== Slc22a27 (Solute carrier family 22 member 27), Mus musculus ==

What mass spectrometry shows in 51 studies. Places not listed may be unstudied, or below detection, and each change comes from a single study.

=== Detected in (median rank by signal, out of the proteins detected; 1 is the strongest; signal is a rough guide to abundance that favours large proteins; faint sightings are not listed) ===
hepatocytes	no. 680 of 3900 (3 studies, 610 to 1200)
liver	no. 1300 of 5200 (40 studies, middle half 940 to 1900)
kidney	no. 2700 of 5700 (5 studies, 1300 to 3000)

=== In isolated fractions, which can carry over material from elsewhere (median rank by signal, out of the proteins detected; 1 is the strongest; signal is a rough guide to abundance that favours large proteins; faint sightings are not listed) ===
liver, membranes	no. 400 of 1600 (1 study)
liver, cytoplasm	no. 1700 of 6600 (1 study)

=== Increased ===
NPLC0393 vs no NPLC0393, both with CCl4 [liver of male C57BL/6 mice]: 1.5x (n=3)
4 weeks vs 1 week of age [liver of C57BL/6J mice]: 2.4x (n=10)
p62 T352A knock-in vs p62 wild type, both with hepatocyte Atg7 knockout [cytoplasmic fraction of livers from 3-month-old C57BL/6 mice]: 9.2x
cold (5 °C) vs thermoneutral (30 °C), 3 weeks [subcutaneous white adipose tissue of male C57BL/6J mice]: 3.2x (n=5)

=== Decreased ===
sepsis-associated acute kidney injury vs sepsis without kidney injury, both 24 h after LPS [kidney of adult male C57BL/6 mice]: 1.9x (n=6)
CDAHFD vs regular chow [liver of mice]: 1.7x (n=6)
CCl4 vs olive oil control [liver of male C57BL/6 mice]: 2x (n=3)
HPRT1 DsiRNA lipid nanoparticles vs no lipid nanoparticles, wild type [liver of mice]: 1.7x (n=3)
HPRT1 DsiRNA lipid nanoparticles vs no lipid nanoparticles, LDLR knockout [liver of mice]: 1.8x (n=3)
hepatocyte Tsc1 knockout vs wild type [livers of adult female mice after 24 h fasting]: 1.6x (n=4)
hepatocyte Tsc1 knockout with RagA GTP vs wild type [livers of adult female mice after 24 h fasting]: 2.6x (n=4)
advanced NASH (fibrotic) vs normal [liver of mice]: 2.9x (n=8)
liver-specific Lonp1 knockout vs wild type [liver of mice]: 1.8x (n=3)
hepatocyte-specific Atg7 knockout vs control [cytoplasmic fraction of livers from 3-month-old C57BL/6 mice]: 13x
C26 tumour-bearing cachexia vs PBS control, both vehicle-treated [liver of adult male CD2F1 mice]: 2.2x (n=4)
fast food-mimicking diet vs low-fat diet, both at 22 °C for 24 weeks [liver of adult male mice]: 1.7x (n=6)